# RPL11, Large ribosomal subunit protein uL5, Homo sapiens (entries 1 to 254 of 1270)

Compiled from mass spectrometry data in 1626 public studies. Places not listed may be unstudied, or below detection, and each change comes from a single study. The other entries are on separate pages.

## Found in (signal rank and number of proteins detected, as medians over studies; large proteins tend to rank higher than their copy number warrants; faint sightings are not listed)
  aortic smooth muscle cells  rank 26 of 5300 (1 study)
  Flp-In 293 cells  rank 43 of 7700 (1 study)
  HEK293 Flp-In cells  rank 51 of 8400 (1 study)
  NLF cells  rank 36 of 3600 (1 study)
  NBL-S cells  rank 39 of 3900 (1 study)
  TIG-3 cells  rank 58 of 6700 (1 study)
  MD55A3 cells  rank 66 of 7700 (1 study)
  differentiated neural progenitor cells  rank 59 of 5900 (1 study)
  VL-17A cells  rank 69 of 6100 (1 study)
  OCI cells  rank 50 of 2900 (1 study)
  BLM cells  rank 82 of 7700 (1 study)
  SK-MEL-147 cells  rank 86 of 8000 (1 study)
  SK-MEL-2 cells  rank 92 of 8000 (1 study)
  iPSC-derived midbrain dopaminergic neurons  rank 85 of 6800 (2 studies, 29 to 140)
  LPS141 cells  rank 95 of 8200 (1 study)
  WM989-A6-G3 cells  rank 18 of 280 (1 study)
  colon cancer cells  rank 85 of 6100 (1 study)
  iPSC-derived midbrain progenitor cells  rank 90 of 6700 (1 study)
  A375R cells  rank 87 of 5600 (1 study)
  cultured breast cell line  rank 98 of 6900 (1 study)
  CD4+ CAR-T cells  rank 86 of 5100 (1 study)
  imBMEP-A cells  rank 73 of 3500 (1 study)
  BEAS-2B cells  rank 96 of 5100 (2 studies, 92 to 100)
  EGI-1 cells  rank 100 of 5800 (1 study)
  QBI-293 cells  rank 110 of 7000 (1 study)
  DAOY cells  rank 110 of 5900 (2 studies, 94 to 120)
  HMy2.C1R cells  rank 120 of 7700 (1 study)
  hematopoietic stem cells  rank 84 of 3500 (1 study)
  OPM-2 cells  rank 130 of 8100 (1 study)
  hTERT RPE-1 cells  rank 120 of 7100 (3 studies, 88 to 180)
  SK-MEL-239 cells  rank 100 of 4700 (1 study)
  iPSC-derived neurons  rank 130 of 6800 (6 studies, 25 to 540)
  NCI-H2030 cells  rank 130 of 6500 (2 studies, 110 to 140)
  gingival epithelial cells  rank 53 of 1100 (1 study)
  LP-1 cells  rank 140 of 8100 (1 study)
  pluripotent stem cells  rank 120 of 5600 (1 study)
  cardiac microtissue  rank 92 of 3300 (1 study)
  glioma stem cells  rank 140 of 7000 (3 studies, 86 to 170)
  T-REx-293 cells  rank 140 of 7100 (2 studies, 77 to 200)
  SCC-25 cells  rank 97 of 3300 (1 study)
  lymphoma cell lines  rank 160 of 9100 (1 study)
  melanoma  rank 150 of 7300 (3 studies, 140 to 240)
  neural stem cells  rank 160 of 8400 (2 studies)
  MUTZ-3 cells  rank 110 of 4200 (1 study)
  PSN1 cells  rank 170 of 8900 (1 study)
  QH cells  rank 110 of 3500 (1 study)
  ChiPS4 cells  rank 110 of 3900 (1 study)
  cholangiocytes  rank 160 of 7500 (1 study)
  LN-18 cells  rank 88 of 2300 (1 study)
  LUHMES cells  rank 130 of 4700 (2 studies, 68 to 190)
  iPSC-derived endothelial cells  rank 150 of 6700 (1 study)
  Merkel cell carcinoma xenograft tumor (Homo sapiens with Mus musculus)  rank 190 of 11000 (1 study)
  Ishikawa cells  rank 140 of 5400 (2 studies, 100 to 170)
  KM12C cells  rank 150 of 6800 (1 study)
  trophectoderm-like cells  rank 170 of 8600 (1 study)
  MV4-11 cells  rank 150 of 6300 (6 studies, 81 to 280)
  intrahepatic cholangiocarcinoma cell lines  rank 97 of 2700 (1 study)
  EA.hy926 cells  rank 170 of 7900 (2 studies, 140 to 200)
  SD-1 cells  rank 140 of 5700 (1 study)
  KM12SM cells  rank 160 of 6700 (1 study)
  OMM2.5 cells  rank 110 of 3400 (1 study)
  microglia  rank 170 of 7200 (1 study)
  LNCaP AI cells  rank 160 of 6700 (1 study)
  A431 cells  rank 160 of 6200 (4 studies, 99 to 230)
  SIG-M5 cells  rank 150 of 5800 (1 study)
  VCaP cells  rank 160 of 6300 (2 studies)
  mobilized peripheral blood CD34+ cells  rank 190 of 8300 (1 study)
  epidermis of skin equivalent  rank 120 of 3700 (1 study)
  NCI-H660 cells  rank 200 of 9500 (1 study)
  H9 embryonic stem cells  rank 140 of 4600 (1 study)
  MM.1S cells  rank 160 of 5600 (8 studies, middle half 140 to 330)
  SU.86.86 cells  rank 190 of 7900 (1 study)
  iPSC-derived cardiomyocyte differentiation culture  rank 140 of 4400 (1 study)
  SKM-1 cells  rank 160 of 6000 (1 study)
  SK-HEP-1 cells  rank 130 of 3600 (1 study)
  bone marrow mesenchymal progenitor cells  rank 130 of 3500 (1 study)
  HSC-6 cells  rank 120 of 3200 (1 study)
  WM239A cells  rank 180 of 7200 (1 study)
  H1299 cells  rank 180 of 7300 (3 studies, 170 to 320)
  SW1463 cells  rank 200 of 8600 (1 study)
  HT-1080 cells  rank 150 of 5000 (5 studies, 69 to 450)
  Huh7 cells  rank 180 of 6900 (13 studies, middle half 120 to 370)
  DU145 cells  rank 170 of 6200 (2 studies, 130 to 210)
  MM6 cells  rank 170 of 5900 (1 study)
  PLB-985 cells  rank 170 of 5900 (1 study)
  H441 cells  rank 190 of 7600 (3 studies, 100 to 240)
  AC16 cells  rank 180 of 6500 (2 studies, 150 to 210)
  NT2 cells  rank 180 of 6100 (2 studies, 120 to 240)
  iPSC-derived cardiac cells  rank 190 of 6800 (1 study)
  Panc 10.05 cells  rank 170 of 5500 (1 study)
  endothelial colony forming cells  rank 210 of 8300 (1 study)
  liver metastasis  rank 190 of 7000 (1 study)
  iPSC-derived dopaminergic neurons  rank 220 of 8800 (1 study)
  MEG-01 cells  rank 200 of 7300 (2 studies, 160 to 230)
  Huh7 xenograft tumor (Homo sapiens with Mus musculus)  rank 160 of 4400 (1 study)
  intervertebral disc (Homo sapiens with Mycobacterium tuberculosis)  rank 87 of 1400 (1 study)
  EOL-1 cells  rank 180 of 5900 (1 study)
  adipose-derived stem cells  rank 130 of 3100 (1 study)
  MNT-1 cells  rank 180 of 5800 (2 studies, 120 to 240)
  KG-1 cells  rank 180 of 6000 (1 study)
  OCI-AML5 cells  rank 180 of 5900 (1 study)
  KCNR cells  rank 220 of 8700 (1 study)
  Huh-7 Lunet cells  rank 120 of 2700 (1 study)
  UT-7 cells  rank 180 of 5900 (1 study)
  IMR-32 cells  rank 140 of 3200 (1 study)
  rectal cancer  rank 150 of 4000 (1 study)
  fibroblasts  rank 180 of 5700 (6 studies, 120 to 1900)
  K562 cells  rank 190 of 5900 (24 studies, middle half 130 to 620)
  hESC-derived organoids  rank 210 of 7200 (1 study)
  BE(2)-C cells  rank 180 of 5400 (2 studies, 82 to 280)
  leukemic stem/progenitor cells  rank 220 of 7800 (1 study)
  cultured adipocytes  rank 190 of 6000 (1 study)
  HMC3 cells  rank 220 of 8100 (2 studies, 150 to 300)
  A375 cells  rank 190 of 5600 (16 studies, middle half 170 to 250)
  HEK293 cells  rank 180 of 5400 (51 studies, middle half 100 to 260)
  KYSE-270 cells  rank 230 of 8300 (1 study)
  KG-1a cells  rank 200 of 6000 (1 study)
  AMO-1 cells  rank 160 of 3900 (2 studies, 110 to 210)
  Mono-Mac-6 cells  rank 200 of 6000 (1 study)
  Kasumi-1 cells  rank 170 of 4500 (3 studies, 64 to 780)
  telencephalic organoids  rank 200 of 5900 (1 study)
  HUVEC  rank 200 of 6000 (7 studies, 120 to 600)
  oral squamous cell carcinoma  rank 170 of 4600 (1 study)
  SK-N-BE(2)-C cells  rank 180 of 4700 (1 study)
  head and neck squamous cell carcinoma tumor  rank 250 of 9200 (1 study)
  A2780 cells  rank 200 of 6100 (4 studies, 110 to 470)
  HT-29 cells  rank 220 of 7100 (6 studies, 72 to 640)
  HD-MB03 cells  rank 170 of 4300 (2 studies, 140 to 210)
  SW480 cells  rank 210 of 6500 (9 studies, middle half 120 to 300)
  LS1034 cells  rank 230 of 7900 (1 study)
  brain organoids (Homo sapiens with Oropouche virus)  rank 190 of 5200 (1 study)
  HK-2 cells  rank 180 of 4600 (2 studies, 110 to 250)
  exocrine pancreas  rank 200 of 5800 (2 studies, 120 to 280)
  bone marrow  rank 170 of 3800 (2 studies, 84 to 250)
  induced pluripotent stem cells  rank 220 of 7000 (20 studies, middle half 160 to 340)
  liver sinusoidal endothelial cells  rank 220 of 6800 (1 study)
  teratoma  rank 160 of 3400 (1 study)
  ML-2 cells  rank 200 of 5800 (1 study)
  MCF10A cells  rank 160 of 3400 (11 studies, middle half 130 to 210)
  HEL92.1.7 cells  rank 210 of 5800 (1 study)
  kidney endothelial cells  rank 250 of 8500 (1 study)
  AML cells  rank 210 of 5800 (4 studies, 110 to 1200)
  OE33 cells  rank 180 of 4600 (2 studies, 120 to 250)
  ME-1 cells  rank 210 of 5800 (1 study)
  LM3 cells  rank 200 of 5300 (1 study)
  OCI-AML2 cells  rank 200 of 5200 (2 studies, 190 to 210)
  OVCAR-8 cells  rank 210 of 6000 (3 studies, 72 to 300)
  brain endothelial cells  rank 260 of 8500 (1 study)
  embryonic stem cells  rank 230 of 7100 (6 studies, 48 to 1000)
  MOLM-13 cells  rank 190 of 4800 (4 studies, 130 to 1300)
  T cells  rank 170 of 3700 (7 studies, 93 to 510)
  SH-SY5Y cells  rank 240 of 7100 (15 studies, middle half 120 to 340)
  ES-2 cells  rank 190 of 4800 (1 study)
  RS4;11 cells  rank 210 of 5800 (1 study)
  HepG2 cells  rank 220 of 5700 (22 studies, middle half 140 to 320)
  tumor pericytes  rank 210 of 5600 (1 study)
  Mast97 cells  rank 270 of 8700 (1 study)
  PL-21 cells  rank 220 of 5700 (1 study)
  CuFi-5 cells  rank 180 of 3700 (1 study)
  PANC-1 cells  rank 210 of 5300 (9 studies, middle half 180 to 330)
  OVCAR-3 cells  rank 250 of 7300 (3 studies, 200 to 670)
  Ramos cells  rank 200 of 4500 (5 studies, 70 to 390)
  GAMG cells  rank 240 of 7000 (2 studies, 200 to 290)
  H460 cells  rank 200 of 4800 (2 studies, 120 to 290)
  blastocyst  rank 220 of 5800 (1 study)
  CD8+ CAR-T cells  rank 240 of 6400 (1 study)
  HAP1 cells  rank 250 of 7000 (12 studies, middle half 110 to 480)
  NCI-H1975 cells  rank 220 of 5500 (2 studies, 110 to 330)
  myotubes  rank 150 of 2500 (3 studies, 71 to 380)
  PC-3 and PC-3M cells  rank 150 of 2600 (1 study)
  C3A cells  rank 180 of 3400 (1 study)
  iPSC-derived astrocytes  rank 250 of 6800 (4 studies, 180 to 400)
  JeKo-1 cells  rank 220 of 5500 (1 study)
  A1847 cells  rank 200 of 4400 (1 study)
  cultured cancer cells  rank 280 of 8300 (1 study)
  RD cells  rank 270 of 7700 (2 studies, 260 to 280)
  articular chondrocytes  rank 190 of 4000 (2 studies, 180 to 210)
  cytotrophoblast progenitor cells  rank 170 of 2900 (1 study)
  esophageal epithelium  rank 160 of 2500 (1 study)
  3D intestinal model  rank 100 of 1100 (1 study)
  SW620 cells  rank 220 of 5000 (6 studies, 79 to 420)
  prostate cancer cells  rank 210 of 4500 (4 studies, 130 to 310)
  OCI-AML3 cells  rank 210 of 4300 (3 studies, 200 to 260)
  SUM159PT cells  rank 240 of 5600 (6 studies, 97 to 460)
  bladder cancer cell lines  rank 220 of 4900 (1 study)
  MAST109 cells  rank 300 of 8700 (1 study)
  liver endothelial cells  rank 290 of 8400 (1 study)
  neuroepithelial stem cells  rank 180 of 3200 (1 study)
  BJ-5ta cells  rank 260 of 6400 (1 study)
  KGN cells  rank 210 of 4100 (3 studies, 150 to 460)
  MelJuSo cells  rank 230 of 5000 (2 studies)
  blood outgrowth endothelial cells  rank 300 of 8300 (1 study)
  IGROV1 cells  rank 230 of 5200 (1 study)
  NIH:OVCAR-3 cells  rank 230 of 4900 (1 study)
  dermal fibroblasts  rank 240 of 5300 (10 studies, middle half 190 to 380)
  HEL cells  rank 240 of 5500 (1 study)
  HPNE cells  rank 170 of 2600 (2 studies, 120 to 220)
  A549 cells (Homo sapiens with Influenza A virus)  rank 280 of 7100 (4 studies, 190 to 350)
  U1 cells (Homo sapiens with Human immunodeficiency virus 1)  rank 260 of 6400 (1 study)
  gastric cancer cell lines  rank 280 of 7500 (1 study)
  SUP-T1 cells  rank 170 of 2700 (2 studies, 120 to 220)
  lung endothelial cells  rank 300 of 8500 (1 study)
  brain microvascular endothelial cells  rank 230 of 4900 (5 studies, 150 to 300)
  keratinocytes  rank 210 of 4100 (6 studies, 170 to 400)
  OSU-CLL cells  rank 96 of 840 (1 study)
  AML blasts  rank 250 of 5800 (2 studies, 99 to 410)
  limbal epithelial stem cells  rank 210 of 4100 (1 study)
  trophectoderm stem cells  rank 190 of 3000 (1 study)
  A549 cells  rank 270 of 6200 (32 studies, middle half 200 to 530)
  hTERT-BJ-5ta fibroblasts  rank 160 of 2300 (1 study)
  stratum corneum  rank 200 of 3500 (1 study)
  iPSC-derived myoblasts  rank 260 of 5700 (1 study)
  tonsil  rank 210 of 3600 (2 studies, 160 to 250)
  OE19 cells  rank 200 of 3200 (1 study)
  AGS cells  rank 250 of 5300 (3 studies, 210 to 280)
  MIA PaCa-2 cells  rank 250 of 5100 (13 studies, middle half 210 to 340)
  Jurkat cells  rank 250 of 5000 (20 studies, middle half 130 to 380)
  LS174T cells  rank 240 of 4700 (2 studies, 230 to 240)
  TT cells  rank 310 of 8100 (1 study)
  RKO cells  rank 250 of 5200 (9 studies, middle half 160 to 320)
  SK-N-BE(2) cells  rank 280 of 6600 (2 studies, 180 to 390)
  DKFZ-BT40 cells  rank 260 of 5600 (1 study)
  SCC61 cells  rank 200 of 3300 (1 study)
  lung adenocarcinoma cells  rank 260 of 5600 (3 studies, 220 to 360)
  A549-ACE2 cells  rank 260 of 5700 (3 studies, 160 to 770)
  THP-1 cells (Homo sapiens with Semliki Forest virus)  rank 250 of 4900 (1 study)
  bronchial epithelial cells  rank 210 of 3700 (3 studies, 140 to 470)
  U-937 cells  rank 250 of 4900 (7 studies, 99 to 600)
  RCC4 cells  rank 280 of 6300 (1 study)
  HCT116 cells  rank 250 of 5100 (34 studies, middle half 210 to 340)
  JHOC-5 cells  rank 250 of 5100 (1 study)
  A549-ACE2 cells (Homo sapiens with Severe acute respiratory syndrome-related coronavirus)  rank 270 of 5700 (1 study)
  CHLA-266 cells  rank 190 of 2700 (1 study)
  143B cells  rank 240 of 4500 (1 study)
  T24 cells  rank 240 of 4400 (4 studies, 60 to 560)
  PC-3 cells  rank 270 of 5800 (10 studies, middle half 230 to 360)
  ReN-derived astrocytes  rank 170 of 2300 (1 study)
  HEK293T cells  rank 250 of 4700 (48 studies, middle half 120 to 390)
  NCI-H23 cells  rank 270 of 5400 (2 studies, 120 to 420)
  D283 Med cells  rank 360 of 9600 (1 study)
  CD4+ T cells  rank 270 of 5200 (4 studies, 41 to 350)
  JSQ-3 cells  rank 210 of 3300 (1 study)
  mature monocyte-derived dendritic cells (Homo sapiens with human herpesvirus 1)  rank 230 of 3800 (1 study)
  choroid plexus organoids  rank 300 of 6300 (1 study)
  22Rv1 cells  rank 270 of 5100 (9 studies, middle half 180 to 350)
  skin organoid epidermis  rank 320 of 7100 (1 study)
  H226 cells  rank 210 of 3100 (1 study)
  OECM-1 cells  rank 310 of 6700 (1 study)
  HEK293T cells (Homo sapiens with Human immunodeficiency virus 2)  rank 110 of 820 (1 study)
  A549-ACE2 cells (Homo sapiens with Severe acute respiratory syndrome coronavirus 2)  rank 290 of 5700 (3 studies, 170 to 700)
  SNU-387 cells  rank 310 of 6300 (2 studies, 150 to 470)
  B cells  rank 210 of 2900 (3 studies, 130 to 2500)
  frontal lobe  rank 210 of 3000 (1 study)
  SiHa cells (Homo sapiens with Human papillomavirus type 16)  rank 240 of 3900 (1 study)